# Protein abundance in anaerobically grown Zymomonas mobilis ZM4 before oxygen exposure (rows 1–198 of 1585)

Zymomonas mobilis is an aerotolerant anaerobic bacterium that ferments glucose to ethanol through the Entner–Doudoroff pathway, which makes it attractive for industrial biofuel production. Strain ZM4 was grown under strict anaerobic conditions in minimal medium with glucose as the only carbon source. Cells were harvested at mid-exponential phase, just before the cultures were moved into air, and whole-cell proteins were measured by label-free shotgun proteomics.

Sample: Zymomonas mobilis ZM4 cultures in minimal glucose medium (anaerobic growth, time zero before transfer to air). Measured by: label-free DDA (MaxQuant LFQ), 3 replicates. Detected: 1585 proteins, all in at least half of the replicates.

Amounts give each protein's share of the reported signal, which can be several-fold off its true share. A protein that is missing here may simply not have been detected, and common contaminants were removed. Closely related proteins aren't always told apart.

1. tuf – Elongation factor Tu [Q5NQ65] | 1.8%
2. ZMO0152 – Pyruvate kinase (EC 2.7.1.40) [Q5NR78] | 1.7%
3. pdc – Pyruvate decarboxylase [P06672] | 1.6%
4. gap – Glyceraldehyde-3-phosphate dehydrogenase [P09316] | 1.6%
5. fusA – Elongation factor G [Q5NQ66] | 1.5%
6. groEL – Chaperonin GroEL [P48220] | 1.4%
7. metE – 5-methyltetrahydropteroyltriglutamate--homocysteine methyltransferase [Q5NNT6] | 1.2%
8. pgk – Phosphoglycerate kinase [P09404] | 1.2%
9. rpoC – DNA-directed RNA polymerase subunit beta' [Q5NPK4] | 1.1%
10. ZMO1117 – Glutamate synthase (Ferredoxin) (EC 1.4.7.1) [Q5NNG9] | 1.1%
11. ZMO1798 – 30S ribosomal protein S1 [Q5NLI8] | 1%
12. rpoB – DNA-directed RNA polymerase subunit beta [Q5NPK5] | 1%
13. eno – Enolase [P33675] | 1%
14. atpD – ATP synthase subunit beta [Q5NQY9] | 0.96%
15. edd – Phosphogluconate dehydratase [P21909] | 0.93%
16. adhB – Alcohol dehydrogenase 2 [P0DJA2] | 0.87%
17. dnaK – Chaperone protein DnaK [Q5NPS6] | 0.87%
18. gfo – Glucose--fructose oxidoreductase [Q07982] | 0.81%
19. tig – Trigger factor [Q5NNZ0] | 0.8%
20. ZMO0493 – Glutamine synthetase (EC 6.3.1.2) [Q5NQ88] | 0.77%
21. gpmA – 2,3-bisphosphoglycerate-dependent phosphoglycerate mutase [P30798] | 0.75%
22. zwf – Glucose-6-phosphate 1-dehydrogenase [P21907] | 0.74%
23. rpsB – Small ribosomal subunit protein uS2 [Q9X5E7] | 0.72%
24. rpsD – Small ribosomal subunit protein uS4 [Q9Z5U7] | 0.66%
25. rpsI – 30S ribosomal protein S9 [Q5NP53] | 0.65%
26. atpA – ATP synthase subunit alpha [Q5NQZ1] | 0.64%
27. rpsC – Small ribosomal subunit protein uS3 [Q5NQ59] | 0.63%
28. rplB – Large ribosomal subunit protein uL2 [Q5NQ61] | 0.6%
29. rplD – Large ribosomal subunit protein uL4 [Q5NQ63] | 0.6%
30. ilvC – Ketol-acid reductoisomerase (NADP(+)) [Q9X5F8] | 0.59%
31. rplL – Large ribosomal subunit protein bL12 [Q5NPK7] | 0.58%
32. ZMO0279 – Cold-shock DNA-binding domain protein [Q5NQV1] | 0.55%
33. rpsG – Small ribosomal subunit protein uS7 [Q5NQ67] | 0.54%
34. rplE – Large ribosomal subunit protein uL5 [Q5NQ53] | 0.54%
35. pnp – Polyribonucleotide nucleotidyltransferase [Q5NQ32] | 0.52%
36. guaB – Inosine-5'-monophosphate dehydrogenase (IMP dehydrogenase) (IMPD) (IMPDH) (EC 1.1.1.205) [Q5NMW5] | 0.52%
37. rplI – Large ribosomal subunit protein bL9 [Q5NN59] | 0.51%
38. rpsE – Small ribosomal subunit protein uS5 [Q5NQ48] | 0.47%
39. rplC – Large ribosomal subunit protein uL3 [Q5NQ64] | 0.47%
40. fhs – Formate--tetrahydrofolate ligase [Q5NQC7] | 0.46%
41. pgi – Glucose-6-phosphate isomerase [P28718] | 0.46%
42. rplY – Large ribosomal subunit protein bL25 [Q5NL76] | 0.46%
43. ZMO1471 – GTP-binding protein TypA [Q5NMG5] | 0.46%
44. rplM – 50S ribosomal protein L13 [Q5NP52] | 0.45%
45. rplA – Large ribosomal subunit protein uL1 [Q5NPL0] | 0.44%
46. eda – 2-dehydro-3-deoxy-phosphogluconate aldolase [Q00384] | 0.42%
47. glyA – Serine hydroxymethyltransferase [Q5NN85] | 0.42%
48. tsf – Elongation factor Ts [Q9X5E8] | 0.41%
49. rpsM – Small ribosomal subunit protein uS13 [Q5NQ42] | 0.41%
50. infB – Translation initiation factor IF-2 [Q5NQ27] | 0.4%
51. rplQ – Large ribosomal subunit protein bL17 [Q5NQ39] | 0.4%
52. groES – Co-chaperonin GroES [P48229] | 0.4%
53. rplF – Large ribosomal subunit protein uL6 [Q5NQ50] | 0.39%
54. ZMO1019 – Deoxyhypusine synthase-like protein (EC 2.5.-.-) [Q5NNR7] | 0.38%
55. glk – Glucokinase [P21908] | 0.37%
56. rplJ – Large ribosomal subunit protein uL10 [Q5NPK9] | 0.36%
57. thiC – Phosphomethylpyrimidine synthase [Q5NR58] | 0.35%
58. rpsP – Small ribosomal subunit protein bS16 [Q5NNL0] | 0.33%
59. ZMO1109 – Tetratricopeptide repeat protein [Q5NNH7] | 0.33%
60. rplR – Large ribosomal subunit protein uL18 [Q5NQ49] | 0.33%
61. rpsH – Small ribosomal subunit protein uS8 [Q5NQ51] | 0.33%
62. argG – Argininosuccinate synthase [Q5NNQ0] | 0.32%
63. argD – Acetylornithine aminotransferase (ACOAT) (EC 2.6.1.11) [Q5NQH2] | 0.32%
64. metK – S-adenosylmethionine synthase [Q5NQV7] | 0.32%
65. clpB – Chaperone protein ClpB [Q5NML2] | 0.31%
66. rpoA – DNA-directed RNA polymerase subunit alpha [Q5NQ40] | 0.31%
67. rpsL – 30S ribosomal protein S12 [D2N0V9] | 0.31%
68. rpsS – 30S ribosomal protein S19 [D2N0W1] | 0.3%
69. asd – Aspartate-semialdehyde dehydrogenase (ASA dehydrogenase) (ASADH) (EC 1.2.1.11) (Aspartate-beta-semialdehyde dehydrogenase) [Q5NMM9] | 0.3%
70. ZMO0687 – Thiamine pyrophosphate protein TPP binding domain protein [Q5NPP9] | 0.3%
71. ZMO1891 – Threonine synthase (EC 4.2.3.1) [Q5NL95] | 0.3%
72. rplS – Large ribosomal subunit protein bL19 [Q5NNK7] | 0.29%
73. rplK – Large ribosomal subunit protein uL11 [Q5NPL1] | 0.29%
74. rpsK – Small ribosomal subunit protein uS11 [Q5NQ41] | 0.29%
75. rplV – Large ribosomal subunit protein uL22 [Q5NQ60] | 0.29%
76. rpsF – Small ribosomal subunit protein bS6 [Q5NN61] | 0.29%
77. ileS – Isoleucine--tRNA ligase [Q5NQQ7] | 0.29%
78. rplX – Large ribosomal subunit protein uL24 [Q5NQ54] | 0.28%
79. hisD – Histidinol dehydrogenase [Q9RH05] | 0.28%
80. ZMO1116 – Glutamate synthase, small subunit [Q5NNH0] | 0.28%
81. ZMO0543 – Aconitate hydratase (EC 4.2.1.3) [Q5NQ38] | 0.27%
82. ZMO0342 – Aminotransferase (EC 2.6.1.-) [Q5NQN8] | 0.27%
83. rplO – Large ribosomal subunit protein uL15 [Q5NQ45] | 0.27%
84. rpsO – Small ribosomal subunit protein uS15 [Q5NQ31] | 0.27%
85. ZMO1107 – Transcriptional regulator, AsnC family [Q5NNH9] | 0.27%
86. rpsQ – Small ribosomal subunit protein uS17 [Q5NQ56] | 0.27%
87. nusA – Transcription termination/antitermination protein NusA [Q5NQ25] | 0.26%
88. alaS – Alanine--tRNA ligase [Q9RNN8] | 0.26%
89. ZMO0166 – Peptidoglycan-associated lipoprotein [Q5NR64] | 0.25%
90. carB – Carbamoyl phosphate synthase large chain [O50236] | 0.25%
91. ppc – Phosphoenolpyruvate carboxylase (PEPC) (PEPCase) (EC 4.1.1.31) [Q5NME0] | 0.25%
92. ZMO0973 – Hopanoid biosynthesis associated radical SAM protein HpnJ [Q5NNW3] | 0.24%
93. ZMO1779 – Antibiotic biosynthesis monooxygenase [Q5NLK7] | 0.24%
94. rplW – Large ribosomal subunit protein uL23 [Q5NQ62] | 0.24%
95. frk – Fructokinase [Q03417] | 0.24%
96. ZMO1354 – OmpA/MotB domain protein [Q5NMT2] | 0.24%
97. rpmE – Large ribosomal subunit protein bL31 [Q5NNE1] | 0.24%
98. metZ – O-succinylhomoserine sulfhydrylase (OSH sulfhydrylase) (OSHS sulfhydrylase) (EC 2.5.1.-) [Q5NPR0] | 0.23%
99. pepA – Probable cytosol aminopeptidase (EC 3.4.11.1) (Leucine aminopeptidase) (LAP) (EC 3.4.11.10) (Leucyl aminopeptidase) [Q5NMX7] | 0.23%
100. ftsZ – Cell division protein FtsZ [Q5NP99] | 0.23%
101. ZMO1137 – Phosphoserine phosphatase SerB (EC 3.1.3.3) [Q5NNE9] | 0.22%
102. rpsJ – 30S ribosomal protein S10 [D2N0W0] | 0.22%
103. ZMO0187 – Phospho-2-dehydro-3-deoxyheptonate aldolase (EC 2.5.1.54) [Q5NR43] | 0.22%
104. ZMO0874 – Hopanoid biosynthesis associated radical SAM protein HpnH [Q5NP62] | 0.22%
105. ZMO0980 – DNA polymerase III subunit beta (EC 2.7.7.7) [Q5NNV6] | 0.22%
106. ispG – 4-hydroxy-3-methylbut-2-en-1-yl diphosphate synthase (flavodoxin) [Q5NR50] | 0.22%
107. folD – Bifunctional protein FolD [Q5NP22] | 0.22%
108. ZMO1147 – Outer membrane chaperone Skp (OmpH) [Q5NND9] | 0.21%
109. ahcY – Adenosylhomocysteinase [Q5NR48] | 0.21%
110. ZMO0662 – Adenylosuccinate lyase (ASL) (EC 4.3.2.2) (Adenylosuccinase) [Q5NPS4] | 0.21%
111. ZMO1422 – Peptidase M16 domain protein [Q5NML4] | 0.2%
112. cysI – Sulfite reductase [NADPH] hemoprotein beta-component [Q5NRM2] | 0.2%
113. leuB – 3-isopropylmalate dehydrogenase [Q5NPQ9] | 0.2%
114. purA – Adenylosuccinate synthetase [Q5NLU9] | 0.2%
115. rho – Transcription termination factor Rho (EC 3.6.4.-) (ATP-dependent helicase Rho) [Q5NKZ0] | 0.2%
116. aspS – Aspartate--tRNA(Asp/Asn) ligase [Q5NPM1] | 0.2%
117. rplP – Large ribosomal subunit protein uL16 [Q5NQ58] | 0.2%
118. ZMO1653 – Aspartokinase (EC 2.7.2.4) [Q5NLY3] | 0.2%
119. prs – Ribose-phosphate pyrophosphokinase [Q5NMB7] | 0.2%
120. proS – Proline--tRNA ligase [P0DJA8] | 0.2%
121. pheT – Phenylalanine--tRNA ligase beta subunit [Q5NMC3] | 0.19%
122. ZMO0339 – Phosphomannomutase (EC 5.4.2.8) [H2VFN7] | 0.19%
123. leuA – 2-isopropylmalate synthase (EC 2.3.3.13) (Alpha-IPM synthase) (Alpha-isopropylmalate synthase) [Q5NP33] | 0.19%
124. rpmB – Large ribosomal subunit protein bL28 [Q9FDL9] | 0.19%
125. guaA – GMP synthase [glutamine-hydrolyzing] [Q5NN19] | 0.19%
126. ZMO1570 – Formate acetyltransferase (EC 2.3.1.54) [Q5NM66] | 0.19%
127. leuS – Leucine--tRNA ligase [Q5NMK1] | 0.19%
128. ZMO0244 – Histone family protein DNA-binding protein [Q5NQY6] | 0.19%
129. rplN – Large ribosomal subunit protein uL14 [Q5NQ55] | 0.19%
130. ZMO1727 – Aminotransferase (EC 2.6.1.-) [Q5NLQ9] | 0.19%
131. ZMO0183 – ABC transporter related protein [Q5NR47] | 0.19%
132. ZMO0913 – Branched-chain-amino-acid aminotransferase (EC 2.6.1.42) [Q5NP23] | 0.18%
133. ZMO0234 – Protease Do (EC 1.3.1.74) [Q5NQZ6] | 0.18%
134. gatB – Aspartyl/glutamyl-tRNA(Asn/Gln) amidotransferase subunit B [Q5NPF4] | 0.18%
135. tolB – Tol-Pal system protein TolB [Q5NR65] | 0.18%
136. thrS – Threonine--tRNA ligase [Q5NPH1] | 0.18%
137. ZMO0467 – Peptidylprolyl isomerase (EC 5.2.1.8) [Q5NQB4] | 0.18%
138. ZMO0722 – Endothelin-converting enzyme 1 (EC 3.4.24.71) [Q5NPL4] | 0.17%
139. cysJ – Sulfite reductase [NADPH] flavoprotein alpha-component [Q5NRM1] | 0.17%
140. nusG – Transcription termination/antitermination protein NusG [Q5NPL2] | 0.17%
141. atpG – ATP synthase gamma chain [Q5NQZ0] | 0.17%
142. clpX – ATP-dependent Clp protease ATP-binding subunit ClpX [Q5NNY7] | 0.17%
143. ZMO1685 – D-3-phosphoglycerate dehydrogenase (EC 1.1.1.95) [Q5NLV1] | 0.17%
144. rpmD – Large ribosomal subunit protein uL30 [Q5NQ47] | 0.17%
145. ZMO1692 – Enoyl-[acyl-carrier-protein] reductase [Q5NLU4] | 0.17%
146. gnl – Gluconolactonase [Q01578] | 0.17%
147. ZMO1609 – Uncharacterized protein [Q5NM27] | 0.17%
148. gatA – Glutamyl-tRNA(Gln) amidotransferase subunit A [Q5NPF3] | 0.17%
149. ZMO1034 – Calcium-binding EF-hand-containing protein [Q5NNQ2] | 0.17%
150. ZMO1771 – Iron-containing alcohol dehydrogenase [H2VFM0] | 0.17%
151. atpH – ATP synthase subunit delta [Q5NQZ2] | 0.17%
152. pyrG – CTP synthase [Q5NQB9] | 0.16%
153. rpsT – Small ribosomal subunit protein bS20 [Q9Z5V0] | 0.16%
154. argS – Arginine--tRNA ligase (EC 6.1.1.19) (Arginyl-tRNA synthetase) (ArgRS) [Q5NP93] | 0.16%
155. purF – Amidophosphoribosyltransferase (ATase) (EC 2.4.2.14) (Glutamine phosphoribosylpyrophosphate amidotransferase) (GPATase) [Q5NM79] | 0.16%
156. ZMO1721 – Glyoxalase/bleomycin resistance protein/dioxygenase [Q5NLR5] | 0.16%
157. rne – Ribonuclease E (RNase E) (EC 3.1.26.12) [Q5NR37] | 0.16%
158. rplT – Large ribosomal subunit protein bL20 [Q5NMC1] | 0.16%
159. ZMO1417 – DEAD/DEAH box helicase domain protein [Q5NML9] | 0.16%
160. gyrA – DNA gyrase subunit A (EC 5.99.1.3) [Q5NPP4] | 0.15%
161. ZMO1412 – Transcriptional regulator, MucR family [Q5NMM4] | 0.15%
162. valS – Valine--tRNA ligase [Q5NLA8] | 0.15%
163. purL – Phosphoribosylformylglycinamidine synthase subunit PurL [Q9REQ6] | 0.15%
164. gltX2 – Glutamate--tRNA ligase 2 [Q5NL22] | 0.15%
165. aroB – 3-dehydroquinate synthase [Q5NPY8] | 0.15%
166. ZMO1716 – MotA/TolQ/ExbB proton channel [Q5NLS0] | 0.15%
167. ZMO1478 – 6-phosphogluconolactonase [Q5NMF8] | 0.15%
168. trpB – Tryptophan synthase beta chain (EC 4.2.1.20) [Q5NPZ6] | 0.15%
169. ZMO0492 – Nitrogen regulatory protein P-II [Q5NQ89] | 0.14%
170. ZMO1757 – Gluconokinase (EC 2.7.1.12) [Q5NLM9] | 0.14%
171. ZMO0544 – Isocitrate dehydrogenase [Q5NQ37] | 0.14%
172. glyS – Glycine--tRNA ligase beta subunit (EC 6.1.1.14) (Glycyl-tRNA synthetase beta subunit) (GlyRS) [Q5NMJ2] | 0.14%
173. ZMO1694 – TonB-dependent receptor [Q5NLU2] | 0.14%
174. purC – Phosphoribosylaminoimidazole-succinocarboxamide synthase [Q5NNN4] | 0.14%
175. ZMO1776 – Aminopeptidase (EC 3.4.11.-) [Q5NLL0] | 0.13%
176. rpsN – Small ribosomal subunit protein uS14 [Q5NQ52] | 0.13%
177. rpsR – Small ribosomal subunit protein bS18 [Q5NN60] | 0.13%
178. ychF – Ribosome-binding ATPase YchF [Q5NL74] | 0.13%
179. ZMO1278 – 3-oxoacyl-[acyl-carrier-protein] synthase 2 (EC 2.3.1.179) [Q5NN08] | 0.13%
180. ilvD – Dihydroxy-acid dehydratase [Q5NLJ4] | 0.13%
181. dapD – 2,3,4,5-tetrahydropyridine-2,6-dicarboxylate N-succinyltransferase [Q5NQF0] | 0.13%
182. ZMO0855 – Polyprenyl synthetase [Q5NP81] | 0.13%
183. ZMO0483 – Homoserine dehydrogenase (EC 1.1.1.3) [Q5NQ98] | 0.13%
184. secA – Protein translocase subunit SecA [Q5NP12] | 0.13%
185. ZMO1113 – FAD-dependent pyridine nucleotide-disulfide oxidoreductase [Q5NNH3] | 0.13%
186. ZMO1139 – Acetolactate synthase (EC 2.2.1.6) [Q5NNE7] | 0.13%
187. ZMO1733 – Transcriptional regulator, LysR family [Q5NLQ3] | 0.13%
188. lon – Lon protease (EC 3.4.21.53) (ATP-dependent protease La) [Q5NQK4] | 0.13%
189. purH – Bifunctional purine biosynthesis protein PurH [Q5NRK3] | 0.13%
190. ZMO1684 – Phosphoserine aminotransferase (EC 2.6.1.52) [Q5NLV2] | 0.12%
191. cheB – Chemotaxis response regulator protein-glutamate methylesterase (EC 3.1.1.61) [Q5NP58] | 0.12%
192. gyrB – DNA gyrase subunit B (EC 5.99.1.3) [Q5NM53] | 0.12%
193. ZMO0329 – Inositol-phosphate phosphatase (EC 3.1.3.25) [Q5NQQ1] | 0.12%
194. ZMO0247 – ATP-dependent protease ATPase subunit HslU [Q5NQY3] | 0.12%
195. ZMO1344 – Aldo/keto reductase [Q5NMU2] | 0.12%
196. rpmA – Large ribosomal subunit protein bL27 [Q5NR21] | 0.12%
197. ZMO0611 – Flagellar basal body protein [Q5NPX0] | 0.12%
198. rpoZ – DNA-directed RNA polymerase subunit omega [Q5NLR6] | 0.12%

Elongation factor Tu is the most abundant protein, and enzymes of the Entner–Doudoroff pathway and lower glycolysis (glucose-6-phosphate dehydrogenase, phosphogluconate dehydratase, KDPG aldolase, GAPDH, phosphoglycerate kinase, enolase, pyruvate kinase) rank high, together with pyruvate decarboxylase and alcohol dehydrogenase 2. These are the two enzymes that turn pyruvate into ethanol. Translation factors, chaperones and ribosomal proteins make up most of the rest of the top of the list, as expected for fast-growing cells.